Title: Megf9, Multiple epidermal growth factor-like domains protein 9, Rattus norvegicus

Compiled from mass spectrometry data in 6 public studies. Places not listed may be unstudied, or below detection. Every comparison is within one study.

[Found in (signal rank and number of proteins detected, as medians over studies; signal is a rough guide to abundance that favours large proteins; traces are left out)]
- hippocampus [rank 4100 of 8000 (3 studies, 3000 to 4600)]
- neurointermediate lobe of pituitary [rank 4500 of 7400 (2 studies, 4200 to 4900)]

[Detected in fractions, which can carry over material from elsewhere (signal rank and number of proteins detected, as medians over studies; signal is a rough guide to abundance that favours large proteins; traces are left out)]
- cortical neurons, cell surface [rank 130 of 830 (1 study)]